Title: GRounDhog (Hedgehog-like family) (grd-6), Caenorhabditis elegans

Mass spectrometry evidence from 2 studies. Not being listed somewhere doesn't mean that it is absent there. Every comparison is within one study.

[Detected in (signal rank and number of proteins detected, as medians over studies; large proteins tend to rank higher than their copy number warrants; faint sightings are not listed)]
young adult; #2700 of 5200 (2 studies, 2000 to 3500)

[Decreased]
1-day-old adult Caenorhabditis elegans wild-type worms; cisplatin (300 ug/ml, 6 h) vs untreated: 5× (n=4)
1-day-old adult Caenorhabditis elegans sek-1 mutant worms; cisplatin (300 ug/ml, 6 h) vs untreated, in sek-1 mutants: 3× (n=4)